**Sus scrofa Prostaglandin reductase 3 isoform 1 (ZADH2)**

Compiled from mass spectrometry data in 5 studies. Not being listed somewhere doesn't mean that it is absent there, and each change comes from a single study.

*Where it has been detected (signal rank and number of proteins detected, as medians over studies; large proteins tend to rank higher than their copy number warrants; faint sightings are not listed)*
- liver: rank 790 of 5600 (1 study)
- kidney: rank 700 of 3300 (1 study)
- artery: rank 1000 of 2100 (1 study)
- lung: rank 1700 of 4600 (1 study)
- breast: rank 1300 of 2200 (1 study)
- duodenum: rank 2000 of 3500 (1 study)
- jejunum: rank 2300 of 3500 (1 study)